# Escherichia coli dut Deoxyuridine 5'-triphosphate nucleotidohydrolase

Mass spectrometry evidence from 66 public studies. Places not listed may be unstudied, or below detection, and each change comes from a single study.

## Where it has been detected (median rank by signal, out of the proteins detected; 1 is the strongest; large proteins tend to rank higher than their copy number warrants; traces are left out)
cultured cells (Escherichia coli with Escherichia virus T7); #560 of 2700 (1 study)
cultured cells (Escherichia coli with Escherichia phage hildybeyeler); #600 of 2400 (1 study)
cultured cells; #680 of 1800 (56 studies, middle half 510 to 860)
biofilm; #740 of 2100 (2 studies, 580 to 910)
adhered cells; #520 of 1000 (1 study)
cultured cells (Escherichia coli with Eggerthella lenta); #700 of 1300 (1 study)

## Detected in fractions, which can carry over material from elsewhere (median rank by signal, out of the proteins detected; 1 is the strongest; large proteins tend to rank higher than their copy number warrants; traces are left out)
cultured cells, 50S ribosomal subunits; #110 of 560 (1 study)
cultured cells, soluble fraction; #550 of 2100 (1 study)
cultured cells, insoluble fraction; #620 of 2100 (1 study)

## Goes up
90 min outgrowth vs stationary phase (0 min), in Escherichia coli K-12 cells growing in LB: 2.4-fold (n=2)
hfq deletion vs wild type, in Escherichia coli K-12 MG1655 cells grown in Gutnick minimal medium and nitrogen-starved for 24 h: 1.8-fold (n=3)
nitroxoline-resistant mutant M10 vs wild type, in Escherichia coli ATCC 25922 grown to early stationary phase in Mueller-Hinton broth: 1.7-fold (n=4)
corramycin (0.125x MIC) vs DMSO, in Escherichia coli ATCC 25922 cells grown in LB to early stationary phase: 1.7-fold (n=4)

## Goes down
periplasmic hGH production (Hbp signal peptide) vs empty vector, in Escherichia coli W3110 Δrha cells carrying a rhamnose-inducible expression vector, grown in LB: quantified only in empty vector (n=3)
periplasmic hGH production (OmpA signal peptide) vs empty vector, in Escherichia coli W3110 Δrha cells carrying a rhamnose-inducible expression vector, grown in LB: quantified only in empty vector (n=3)
sdsR deletion vs wild type, in Escherichia coli K-12 MG1655 cells grown in Gutnick minimal medium and nitrogen-starved for 24 h: 2.4-fold (n=3)

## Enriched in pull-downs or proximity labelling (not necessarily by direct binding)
Ap3A photoaffinity probe vs control compound con-1, in streptavidin pull-downs from wild-type Escherichia coli cell lysate: 3.9-fold (n=3)
Ap4A photoaffinity probe vs control compound con-1, in streptavidin pull-downs from wild-type Escherichia coli cell lysate: 12-fold (n=3)
Ap4A photoaffinity probe with UV vs without UV, in streptavidin pull-downs from wild-type Escherichia coli cell lysate: quantified only in Ap4A probe (n=3)
PL4 probe enrichment vs DMSO, in probe-labelled proteins enriched from live Escherichia coli K12 ΔpdxJ cells: 3-fold (n=3)
PL5 probe enrichment vs DMSO, in probe-labelled proteins enriched from live Escherichia coli K12 ΔpdxJ cells: 3.7-fold (n=3)
PL8 probe enrichment vs DMSO, in probe-labelled proteins enriched from live Escherichia coli K12 ΔpdxJ cells: 6.2-fold (n=3)
PL10 probe enrichment vs DMSO, in probe-labelled proteins enriched from live Escherichia coli K12 ΔpdxJ cells: 3.8-fold (n=3)
Resc4 pull-down vs column without bait, in soluble lysate of Escherichia coli on Ni-NTA columns: quantified only in Resc4 bait (n=2)